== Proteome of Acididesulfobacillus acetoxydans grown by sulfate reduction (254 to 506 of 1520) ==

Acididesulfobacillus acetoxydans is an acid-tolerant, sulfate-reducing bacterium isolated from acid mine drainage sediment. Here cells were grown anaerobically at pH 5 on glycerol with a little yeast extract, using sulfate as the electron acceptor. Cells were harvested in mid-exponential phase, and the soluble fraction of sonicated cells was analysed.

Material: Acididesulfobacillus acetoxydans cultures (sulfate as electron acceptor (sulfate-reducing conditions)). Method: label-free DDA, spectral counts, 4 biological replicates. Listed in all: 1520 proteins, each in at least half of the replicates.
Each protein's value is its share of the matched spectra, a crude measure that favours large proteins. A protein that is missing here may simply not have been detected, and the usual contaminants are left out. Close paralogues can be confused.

Rank,Gene,Accession,Protein name,Abundance (%),Found in
254,DEACI_0437,A0A8S0W1S3,Selenocysteine-specific elongation factor,0.089,4/4
255,khpB,A0A8S0W1S5,RNA-binding protein KhpB,0.088,4/4
256,DEACI_3834,A0A8S0X198,Phosphoenolpyruvate-protein phosphotransferase,0.088,4/4
257,DEACI_0378,A0A8S0WVP0,"D-tagatose-1,6-bisphosphate aldolase subunit GatY",0.088,4/4
258,DEACI_0974,A0A8S0VY25,"Dipicolinic acid synthetase, subunit B",0.088,4/4
259,trpB,A0A8S0VXM0,Tryptophan synthase beta chain,0.087,4/4
260,gyrA,A0A8S0Y1R4,DNA gyrase subunit A,0.086,4/4
261,lon,A0A8S0WDQ5,Lon protease,0.085,4/4
262,DEACI_1922,A0A8S0W337,Methylmalonyl-CoA mutase,0.085,4/4
263,DEACI_4038,A0A8S0Y4T4,GTP cyclohydrolase 1 type 2 homolog,0.085,4/4
264,DEACI_1945,A0A8S0WY48,3-hydroxyacyl-CoA dehydrogenase type-2,0.084,4/4
265,glmU,A0A8S0WVV4,Bifunctional protein GlmU,0.084,4/4
266,speE,A0A8S0W6K7,Polyamine aminopropyltransferase,0.084,4/4
267,DEACI_1129,A0A8S0XAY7,Propeptide PepSY amd peptidase M4,0.084,4/4
268,DEACI_4125,A0A8S0WIF5,"4Fe-4S ferredoxin-type, iron-sulphur binding domain protein",0.084,4/4
269,DEACI_0978,A0A8S0W9E1,Cytosolic protein,0.084,4/4
270,DEACI_2063,A0A8S0Y4R9,Exo-alpha-sialidase,0.084,4/4
271,DEACI_0771,A0A8S0XXD4,2Fe-2S ferredoxin-type iron-sulfur binding domain protein,0.083,4/4
272,DEACI_1418,A0A8S0X4U6,Molybdate/tungstate-binding protein WtpA,0.083,4/4
273,accD,A0A8S0X670,Acetyl-coenzyme A carboxylase carboxyl transferase subunit beta,0.083,4/4
274,pyrC,A0A8S0W549,Dihydroorotase,0.082,4/4
275,DEACI_1092,A0A8S0W798,Carbon monoxide dehydrogenase,0.082,4/4
276,gpmI,A0A8S0X310,"2,3-bisphosphoglycerate-independent phosphoglycerate mutase",0.082,4/4
277,nadE,A0A8S0XAR9,NH(3)-dependent NAD(+) synthetase,0.081,4/4
278,DEACI_0432,A0A8S0Y4A1,"CRISPR-associated protein, Cmr3",0.081,4/4
279,DEACI_0067,A0A8S0Y1E5,tetrahydrofolate synthase,0.08,4/4
280,purM,A0A8S0WXI0,Phosphoribosylformylglycinamidine cyclo-ligase,0.08,4/4
281,DEACI_0197,A0A8S0WVG6,Methionine biosynthesis MetW,0.08,4/4
282,DEACI_2845,A0A8S0WGT2,AMP-dependent synthetase/ligase,0.08,4/4
283,hemL,A0A8S0Y379,"Glutamate-1-semialdehyde 2,1-aminomutase",0.08,4/4
284,DEACI_1074,A0A8S0WWS8,Pyruvate:ferredoxin oxidoreductase,0.08,4/4
285,aroA,A0A8S0W8S4,3-phosphoshikimate 1-carboxyvinyltransferase,0.08,4/4
286,proA,A0A8S0WG84,Gamma-glutamyl phosphate reductase,0.079,4/4
287,DEACI_1424,A0A8S0WX69,Cobalamin (Vitamin B12)-binding domain protein,0.079,4/4
288,DEACI_1119,A0A8S0XAY4,Acyl-CoA dehydrogenase,0.079,4/4
289,DEACI_0138,A0A8S0W547,P-type Ca(2+) transporter,0.078,4/4
290,DEACI_0434,A0A8S0Y046,CRISPR-associated protein Cmr1,0.078,4/4
291,DEACI_0125,A0A8S0W653,Fumarate hydratase,0.077,4/4
292,DEACI_0968,A0A8S0W9E5,Mitochondrial-processing peptidase subunit beta,0.077,4/4
293,DEACI_1800,A0A8S0XWN6,Iron-sulfur cluster carrier protein,0.077,4/4
294,DEACI_0555,A0A8S0WVX0,L-aspartate oxidase,0.076,4/4
295,rplN,A0A8S0WWB0,Large ribosomal subunit protein uL14,0.076,4/4
296,polA,A0A8S0WPX1,DNA polymerase I,0.076,4/4
297,DEACI_0297,A0A8S0Y4I8,"Selenate reductase, YgfK subunit",0.076,4/4
298,panB,A0A8S0VW86,3-methyl-2-oxobutanoate hydroxymethyltransferase,0.075,4/4
299,DEACI_1566,A0A8S0WYQ5,Anaerobic nitric oxide reductase flavorubredoxin,0.075,4/4
300,DEACI_2402,A0A8S0WP70,Ferritin-related protein,0.075,4/4
301,DEACI_1897,A0A8S0VWU5,Glutamine synthetase,0.075,4/4
302,DEACI_1268,A0A8S0Y2C3,Trimethylamine methyltransferase MttB,0.074,4/4
303,topA,A0A8S0X0G0,DNA topoisomerase 1,0.074,4/4
304,DEACI_4121,A0A8S0W5M2,CobQ/CobB/MinD/ParA nucleotide binding domain protein,0.074,4/4
305,DEACI_0417,A0A8S0WW24,Multiple sugar-binding periplasmic receptor ChvE,0.074,4/4
306,DEACI_0468,A0A8S0W6G9,Universal stress protein,0.074,4/4
307,rpsQ,A0A8S0X3J5,Small ribosomal subunit protein uS17,0.073,4/4
308,DEACI_0774,A0A8S0WLQ3,Phosphomethylpyrimidine synthase,0.073,4/4
309,DEACI_0433,A0A8S0XCT3,"CRISPR-associated protein Cas10/Cmr2, subtype III-B",0.073,4/4
310,rpsK,A0A8S0XAN7,Small ribosomal subunit protein uS11,0.073,4/4
311,DEACI_2467,A0A8S0W3L0,Cupin 2 conserved barrel domain protein,0.073,4/4
312,DEACI_1117,A0A8S0WMD1,3-hydroxybutyryl-CoA dehydrogenase,0.072,4/4
313,carB,A0A8S0X3P5,Carbamoyl phosphate synthase large chain,0.072,4/4
314,fabH,A0A8S0X6P8,Beta-ketoacyl-[acyl-carrier-protein] synthase III,0.072,4/4
315,ribBA,A0A8S0WGE8,Riboflavin biosynthesis protein RibBA,0.072,4/4
316,DEACI_2121,A0A8S0WNR6,Iron-sulfur cluster carrier protein,0.072,4/4
317,DEACI_1576,A0A8S0WYR0,"3-hydroxyacyl-CoA dehydrogenase, NAD binding domain protein",0.071,4/4
318,DEACI_0501,A0A8S0XUY7,PSP1 C-terminal domain protein,0.071,4/4
319,dnaJ,A0A8S0X2P3,Chaperone protein DnaJ,0.071,4/4
320,DEACI_0471,A0A8S0X548,"Exonuclease SbcCD, C subunit",0.07,4/4
321,DEACI_0130,A0A8S0WKN9,Protein MutL,0.07,4/4
322,DEACI_0428,A0A8S0X0X0,CRISPR type III-associated RAMP protein Cmr6,0.07,4/4
323,ligA,A0A8S0XZ62,DNA ligase,0.07,4/4
324,DEACI_2483,A0A8S0WPB7,Uncharacterized protein,0.069,4/4
325,DEACI_0431,A0A8S0WQR9,CRISPR-associated protein APE2256,0.068,4/4
326,pyrG,A0A8S0XAF1,CTP synthase,0.068,4/4
327,DEACI_0747,A0A8S0XV88,Nitroreductase family,0.068,4/4
328,guaA,A0A8S0VWK5,GMP synthase [glutamine-hydrolyzing],0.068,4/4
329,DEACI_1148,A0A8S0Y2B3,Periplasmic glycine betaine/choline-binding (Lipo)protein of an ABC-type transport system (Osmoprotectant binding protein),0.068,4/4
330,plsX,A0A8S0X0R7,Phosphate acyltransferase,0.067,4/4
331,DEACI_2051,A0A8S0Y0I8,"NAD dependent epimerase/dehydratase, LLPSF_EDH_00030 family",0.067,4/4
332,DEACI_1631,A0A8S0W2T4,Adenylosuccinate lyase,0.067,4/4
333,DEACI_1839,A0A8S0XBF9,Stage 0 sporulation protein A homolog,0.067,4/4
334,DEACI_0430,A0A8S0VYA5,CRISPR system Cmr subunit Cmr4,0.066,4/4
335,purC,A0A8S0W7N9,Phosphoribosylaminoimidazole-succinocarboxamide synthase,0.066,4/4
336,map,A0A8S0VVW3,Methionine aminopeptidase,0.066,4/4
337,DEACI_1059,A0A8S0XAW4,Heavy-metal-associated domain,0.065,4/4
338,DEACI_4120,A0A8S0Y0M5,Dinitrogenase iron-molybdenum cofactor,0.065,4/4
339,murE,A0A8S0VYC2,"UDP-N-acetylmuramoyl-L-alanyl-D-glutamate--2,6-diaminopimelate ligase",0.065,4/4
340,DEACI_1462,A0A8S0WYJ3,DGC,0.065,4/4
341,DEACI_0836,A0A8S0WLT5,2-iminoacetate synthase,0.065,4/4
342,DEACI_2376,A0A8S0W8B6,Beta-lactamase domain protein,0.065,4/4
343,DEACI_2454,A0A8S0Y384,Adenosylcobinamide kinase,0.064,4/4
344,DEACI_1341,A0A8S0W2H4,glutamate synthase (NADPH),0.064,4/4
345,DEACI_2501,A0A8S0WZR5,Biotin carboxylase,0.064,4/4
346,metG,A0A8S0WVU4,Methionine--tRNA ligase,0.064,4/4
347,DEACI_0839,A0A8S0WHJ5,non-specific serine/threonine protein kinase,0.063,4/4
348,DEACI_1944,A0A8S0WQ07,Maebl,0.063,4/4
349,DEACI_0924,A0A8S0WEM5,Desulfoferrodoxin,0.063,4/4
350,DEACI_2586,A0A8S0XC57,Anthranilate synthase,0.063,4/4
351,trpA,A0A8S0WGP0,Tryptophan synthase alpha chain,0.063,4/4
352,rplP,A0A8S0W1Z0,Large ribosomal subunit protein uL16,0.063,4/4
353,DEACI_0286,A0A8S0WR06,"Aldehyde oxidase and xanthine dehydrogenase, a/b hammerhead domain protein",0.063,4/4
354,DEACI_0168,A0A8S0Y064,Methyl-accepting chemotaxis protein (MCP) signalling domain,0.063,4/4
355,DEACI_0275,A0A8S0VYF8,Chemotaxis protein CheA,0.063,4/4
356,acsA,A0A8S0W2W4,Acetyl-coenzyme A synthetase,0.063,4/4
357,DEACI_1118,A0A8S0Y2A6,4-hydroxybutyrate coenzyme A transferase,0.062,4/4
358,rpmI,A0A8S0XV25,Large ribosomal subunit protein bL35,0.062,4/4
359,prfA,A0A8S0XAE8,Peptide chain release factor 1,0.062,4/4
360,rplS,A0A8S0W4Z3,Large ribosomal subunit protein bL19,0.062,4/4
361,DEACI_1898,A0A8S0WND1,Glutamate-ammonia ligase,0.061,4/4
362,rpsP,A0A8S0Y430,Small ribosomal subunit protein bS16,0.061,4/4
363,rnj,A0A8S0W4M4,Ribonuclease J,0.061,4/4
364,DEACI_1562,A0A8S0W7L6,Family 1 extracellular solute-binding protein,0.061,4/4
365,DEACI_0310,A0A8S0W5B9,ATPase involved in chromosome partitioning,0.06,4/4
366,DEACI_0889,A0A8S0WHH3,NADH-quinone oxidoreductase,0.059,4/4
367,rpmB,A0A8S0Y022,Large ribosomal subunit protein bL28,0.059,4/4
368,DEACI_0848,A0A8S0XAP4,Threonine synthase,0.059,4/4
369,DEACI_1068,A0A8S0Y288,Oligoendopeptidase F,0.059,4/4
370,DEACI_1745,A0A8S0X6J1,Hsp20/alpha crystallin family,0.059,4/4
371,argH,A0A8S0WM05,Argininosuccinate lyase,0.059,4/4
372,DEACI_0671,A0A8S0WED7,"RsbT co-antagonist protein RsbRD, N-terminal domain",0.059,4/4
373,DEACI_2072,A0A8S0XBM3,"L-erythro-3,5-diaminohexanoate dehydrogenase",0.059,4/4
374,DEACI_2591,A0A8S0WZM3,3-deoxy-8-phosphooctulonate synthase/3-deoxy-7-phosphoheptulonate synthase,0.058,4/4
375,pyrR,A0A8S0X6W9,Bifunctional protein PyrR,0.057,4/4
376,DEACI_1340,A0A8S0XVY5,Glutamate synthase large subunit domain 1 stand-alone protein,0.057,4/4
377,DEACI_1504,A0A8S0WYM4,"Lambda repressor-like, DNA-binding domain protein",0.057,4/4
378,DEACI_0623,A0A8S0WMQ7,Amidohydrolase,0.057,4/4
379,DEACI_0575,A0A8S0WNT7,Aminotransferase,0.057,4/4
380,DEACI_2850,A0A8S0XYH1,NarG-like domain protein,0.057,4/4
381,sigA,A0A8S0Y4Z0,RNA polymerase sigma factor SigA,0.057,4/4
382,murI,A0A8S0XA50,Glutamate racemase,0.056,4/4
383,DEACI_0396,A0A8S0VVR2,Nuclease SbcCD subunit C,0.056,4/4
384,secA,A0ABM9R9V2,Protein translocase subunit SecA,0.055,4/4
385,DEACI_1417,A0A8S0W7T0,Molybdopterin molybdenumtransferase,0.055,4/4
386,rpsR,A0A8S0W1R9,Small ribosomal subunit protein bS18,0.055,4/4
387,DEACI_0271,A0A8S0Y1M2,HTH domain of SpoOJ/ParA/ParB/RepB protein,0.055,4/4
388,DEACI_1573,A0A8S0X4M9,"2-hydroxyhexa-2,4-dienoate hydratase",0.055,4/4
389,hisC,A0A8S0W986,Histidinol-phosphate aminotransferase,0.055,4/4
390,DEACI_0105,A0A8S0WDR4,"CO dehydrogenase flavoprotein-like, FAD-binding, subdomain 2",0.055,4/4
391,rplR,A0A8S0XVA5,Large ribosomal subunit protein uL18,0.055,4/4
392,DEACI_2145,A0A8S0X265,PD-(D/E)XK nuclease family transposase,0.054,4/4
393,DEACI_4128,A0A8S0Y4V7,"4Fe-4S ferredoxin, iron-sulphur binding, conserved site",0.054,4/4
394,DEACI_2537,A0A8S0XXM2,Quinonprotein alcohol dehydrogenase-like superfamily,0.054,4/4
395,hisB,A0A8S0W4G6,Imidazoleglycerol-phosphate dehydratase,0.053,4/4
396,DEACI_2344,A0A8S0XXE8,Probable transcriptional regulatory protein DEACI_2344,0.053,4/4
397,DEACI_0065,A0A8S0VVG6,Citramalate synthase,0.053,4/4
398,DEACI_0789,A0A8S0WHM5,FAD-dependent pyridine nucleotide-disulfide oxidoreductase,0.053,4/4
399,DEACI_1308,A0A8S0W3M4,NADH oxidase,0.053,4/4
400,DEACI_1382,A0A8S0WN53,Glutathione-binding protein GsiB,0.053,4/4
401,DEACI_1937,A0A8S0WNG9,Transcriptional regulator,0.053,4/4
402,DEACI_0622,A0A8S0XAK0,Ketoisovalerate oxidoreductase subunit VorA,0.053,4/4
403,DEACI_0506,A0A8S0WE54,Tat-linked quality control protein TatD,0.053,4/4
404,DEACI_1306,A0A8S0X5P8,Carbon monoxide dehydrogenase accessory protein CooC,0.053,4/4
405,DEACI_1960,A0A8S0W476,"D-isomer specific 2-hydroxyacid dehydrogenase, NAD-binding domain conserved site",0.053,4/4
406,rpsF,A0A8S0X354,Small ribosomal subunit protein bS6,0.053,4/4
407,DEACI_0704,A0A8S0Y1X3,DUF2089 domain-containing protein,0.053,4/4
408,ftsY,A0A8S0X0R1,Signal recognition particle receptor FtsY,0.052,4/4
409,khpA,A0A8S0WQL9,RNA-binding protein KhpA,0.052,4/4
410,DEACI_2567,A0A8S0Y3H2,Alanine-tRNA ligase,0.052,4/4
411,DEACI_1130,A0A8S0XVS0,Acylase ACY 1,0.052,4/4
412,DEACI_0259,A0A8S0VVJ4,DegT/DnrJ/EryC1/StrS aminotransferase family,0.052,4/4
413,DEACI_0443,A0A8S0WL41,Sporulation initiation inhibitor protein Soj,0.052,4/4
414,DEACI_1067,A0A8S0WM98,Methyl-accepting chemotaxis protein (MCP) signalling domain,0.052,4/4
415,hisI,A0A8S0WQ58,Histidine biosynthesis bifunctional protein HisIE,0.051,4/4
416,DEACI_1429,A0A8S0XB51,Pterin binding enzyme,0.051,4/4
417,gatA,A0A8S0Y3T6,Glutamyl-tRNA(Gln) amidotransferase subunit A,0.051,4/4
418,DEACI_2420,A0A8S0WGB8,Delta-aminolevulinic acid dehydratase,0.051,4/4
419,DEACI_0084,A0A8S0WDQ9,Molybdate-binding periplasmic protein,0.051,4/4
420,DEACI_1918,A0A8S0WNE0,"AIR synthase related protein, C-terminal domain",0.051,4/4
421,argJ,A0A8S0XAR5,Arginine biosynthesis bifunctional protein ArgJ,0.051,4/4
422,cbiD,A0A8S0WZD1,Cobalt-precorrin-5B C(1)-methyltransferase,0.051,4/4
423,addA,A0A8S0XXK1,ATP-dependent helicase/nuclease subunit A,0.05,4/4
424,DEACI_1738,A0A8S0XZV2,Methylase involved in ubiquinone/menaquinone biosynthesis,0.05,4/4
425,DEACI_0295,A0A8S0VYG4,Amidohydrolase family,0.05,4/4
426,DEACI_1597,A0A8S0WN18,4-hydroxybenzoyl-CoA reductase subunit alpha,0.05,4/4
427,DEACI_1425,A0A8S0WF84,Uroporphyrinogen decarboxylase,0.049,4/4
428,DEACI_2468,A0A8S0W8F2,Uncharacterized protein,0.049,4/4
429,DEACI_0834,A0A8S0WEJ3,Ferredoxin hydrogenase,0.049,4/4
430,argC,A0A8S0Y235,N-acetyl-gamma-glutamyl-phosphate reductase,0.049,4/4
431,DEACI_0107,A0A8S0WKM8,Glycolate oxidase iron-sulfur subunit,0.049,4/4
432,pfkA,A0A8S0WH36,ATP-dependent 6-phosphofructokinase,0.048,4/4
433,DEACI_0841,A0A8S0W6V9,N-acetylmuramoyl-L-alanine amidase,0.048,4/4
434,DEACI_0976,A0A8S0X0D5,Aspartokinase,0.048,4/4
435,glmS,A0A8S0VW29,Glutamine--fructose-6-phosphate aminotransferase [isomerizing],0.048,4/4
436,gmd,A0A8S0WKS7,"GDP-mannose 4,6-dehydratase",0.048,4/4
437,DEACI_0156,A0A8S0X2W0,Oligopeptide-binding protein AppA,0.048,4/4
438,murF,A0A8S0WHS8,UDP-N-acetylmuramoyl-tripeptide--D-alanyl-D-alanine ligase,0.048,4/4
439,DEACI_1115,A0A8S0WEZ2,Acetyl-CoA acetyltransferase,0.047,4/4
440,mutS2,A0A8S0XAJ9,Endonuclease MutS2,0.047,4/4
441,DEACI_0867,A0A8S0WQM3,3-oxoacyl-[acyl-carrier-protein] synthase 2,0.047,4/4
442,DEACI_2418,A0A8S0X5L2,uroporphyrinogen-III C-methyltransferase,0.047,4/4
443,cobQ,A0A8S0W8L8,Cobyric acid synthase,0.047,4/4
444,DEACI_1481,A0A8S0W2N5,Hydantoin utilization protein A,0.046,4/4
445,upp,A0A8S0W1Q9,Uracil phosphoribosyltransferase,0.046,4/4
446,topB,A0A8S0VX17,DNA topoisomerase 3,0.046,4/4
447,DEACI_0724,A0A8S0Y1X7,23S rRNA (Guanosine-2'-O-)-methyltransferase RlmB,0.046,4/4
448,pepT,A0A8S0WWP2,Peptidase T,0.046,4/4
449,glyQ,A0A8S0WRR2,Glycine--tRNA ligase alpha subunit,0.046,4/4
450,DEACI_1296,A0A8S0VWA6,Catalase,0.046,4/4
451,cysS,A0A8S0WEF5,Cysteine--tRNA ligase,0.046,4/4
452,DEACI_0135,A0A8S0Y4B4,UPF0701 protein YloC,0.046,4/4
453,DEACI_2546,A0A8S0XC67,RNA polymerase sigma factor,0.045,4/4
454,DEACI_4112,A0A8S0WAA8,Heavy-metal chelation domain protein,0.045,4/4
455,DEACI_2484,A0A8S0W406,HI0933 protein,0.045,4/4
456,DEACI_4028,A0A8S0Y4S8,ABC transporter,0.045,4/4
457,DEACI_2493,A0A8S0WPC2,4-hydroxybenzoate decarboxylase subunit C,0.045,4/4
458,DEACI_2047,A0A8S0X1K0,"Anti-sigma-28 factor, FlgM",0.045,4/4
459,DEACI_1343,A0A8S0X4C0,NADH-dependent phenylglyoxylate dehydrogenase subunit epsilon,0.044,4/4
460,DEACI_2573,A0A8S0WGH9,Cobalt-precorrin-7 (C15)-methyltransferase [decarboxylating]/trimethylsulfonium-tetrahydrofolate N-methyltransferase,0.044,4/4
461,DEACI_2632,A0A8S0X5W7,Alkyl hydroperoxide reductase subunit C-like protein,0.044,4/4
462,DEACI_0353,A0A8S0W4J8,Uncharacterized protein,0.044,4/4
463,DEACI_2052,A0A8S0XD67,Methyltransferase domain protein,0.044,4/4
464,infA,A0A8S0WLS3,Translation initiation factor IF-1,0.044,4/4
465,DEACI_0687,A0A8S0W1W5,Universal stress protein,0.044,4/4
466,murC,A0A8S0W226,UDP-N-acetylmuramate--L-alanine ligase,0.044,4/4
467,DEACI_1965,A0A8S0VXT4,Aminotransferase,0.044,4/4
468,DEACI_1737,A0A8S0W4R4,3-sulfolactaldehyde dehydrogenase,0.044,4/4
469,DEACI_1397,A0A8S0W7S2,Fumarylacetoacetate (FAA) hydrolase family,0.044,4/4
470,rnc,A0A8S0VY80,Ribonuclease 3,0.044,4/4
471,DEACI_0368,A0A8S0WVN3,Galactose-6-phosphate isomerase/Ribose-5-phosphate isomerase,0.043,4/4
472,DEACI_2419,A0A8S0WYZ7,Mycofactocin maturase MftC,0.042,4/4
473,DEACI_2840,A0A8S0X065,DNA topoisomerase (ATP-hydrolyzing),0.042,4/4
474,DEACI_2056,A0A8S0WI92,6-hydroxymethylpterin diphosphokinase MptE-like,0.042,4/4
475,DEACI_0507,A0A8S0Y237,Nicotinate phosphoribosyltransferase,0.042,4/4
476,der,A0A8S0W3V3,GTPase Der,0.042,4/4
477,DEACI_2527,A0A8S0Y3I4,Stage 0 sporulation protein A homolog,0.041,4/4
478,DEACI_0194,A0A8S0W1M8,"Glycosyl transferase, family 1",0.041,4/4
479,DEACI_1402,A0A8S0WN63,Threonine synthase,0.04,4/4
480,nuoB,A0A8S0VY75,NADH-quinone oxidoreductase subunit B,0.04,4/4
481,DEACI_0371,A0A8S0WL05,Threonylcarbamoyl-AMP synthase,0.04,4/4
482,DEACI_0420,A0A8S0WLI4,Glucokinase,0.04,4/4
483,ffh,A0A8S0XCP6,Signal recognition particle protein,0.04,4/4
484,DEACI_0829,A0A8S0XVB3,Hydrogenase expression/formation protein HypD,0.04,4/4
485,DEACI_0791,A0A8S0X6T4,RNA polymerase sigma factor 54 interaction domain protein,0.04,4/4
486,DEACI_1312,A0A8S0W7E3,LysM domain protein,0.04,3/4
487,DEACI_2470,A0A8S0WZ48,Glutaredoxin,0.04,4/4
488,ribH,A0A8S0WZ77,"6,7-dimethyl-8-ribityllumazine synthase",0.04,4/4
489,DEACI_0050,A0A8S0W1K2,Radical SAM domain protein,0.04,4/4
490,DEACI_0032,A0A8S0WR66,DNA helicase-like protein,0.04,4/4
491,DEACI_2398,A0A8S0X5K1,ABC transporter,0.04,4/4
492,DEACI_1811,A0A8S0W2Z5,UPF0210 protein DEACI_1811,0.04,4/4
493,tal,A0A8S0X336,Probable transaldolase,0.04,4/4
494,DEACI_2087,A0A8S0X574,FtsK gamma domain protein,0.04,4/4
495,nusG,A0A8S0W1Y4,Transcription termination/antitermination protein NusG,0.04,4/4
496,DEACI_0302,A0A8S0X739,Methyl-accepting chemotaxis (MCP) signaling domain protein,0.038,4/4
497,DEACI_1381,A0A8S0VWN3,D-alanine aminotransferase,0.038,4/4
498,DEACI_0269,A0A8S0VVJ5,Methyl-accepting chemotaxis (MCP) signaling domain protein,0.038,4/4
499,DEACI_0064,A0A8S0WDQ2,Aspartate ammonia-lyase,0.038,4/4
500,DEACI_1932,A0A8S0W341,PUA domain protein,0.038,4/4
501,aroC,A0A8S0XXA5,Chorismate synthase,0.038,4/4
502,DEACI_0847,A0A8S0WQN3,L-serine deaminase,0.038,4/4
503,DEACI_2535,A0A8S0XY86,Ketoisovalerate oxidoreductase subunit VorA,0.038,4/4
504,spoVG,A0A8S0X393,Putative septation protein SpoVG,0.038,4/4
505,DEACI_0616,A0A8S0X3C6,Glutamate/leucine/phenylalanine/valine dehydrogenase signature,0.038,4/4
506,DEACI_0690,A0A8S0WW49,UvrB/UvrC protein,0.038,4/4